== Os12g0407500 protein (LOC_Os12g21890), Oryza sativa ==

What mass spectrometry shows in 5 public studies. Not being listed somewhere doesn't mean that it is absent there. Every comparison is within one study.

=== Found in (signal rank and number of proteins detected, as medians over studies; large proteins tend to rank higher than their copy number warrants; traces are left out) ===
• leaf (Oryza sativa with Magnaporthe oryzae)	#880 of 2300 (1 study)
• leaf	#1000 of 2900 (3 studies, 890 to 1200)
• seedling	#1600 of 4200 (1 study)
• shoot (Oryza sativa with Rhizoctonia solani)	#2000 of 4300 (1 study)
• shoot	#2100 of 4300 (1 study)